Title: SLC7A5, Large neutral amino acids transporter small subunit 1 in Gallus gallus

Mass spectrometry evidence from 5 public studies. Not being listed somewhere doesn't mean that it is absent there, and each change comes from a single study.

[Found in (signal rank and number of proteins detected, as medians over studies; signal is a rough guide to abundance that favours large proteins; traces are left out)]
* brain | #1200 of 6300 (1 study)
* midbrain | #1800 of 5800 (1 study)
* DT40 cells | #1900 of 5100 (2 studies, 1600 to 2100)

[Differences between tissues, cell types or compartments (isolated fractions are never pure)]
* Gallus gallus embryo cells | migrasomes (trypsin) vs cell body | 1.6x higher (n=2)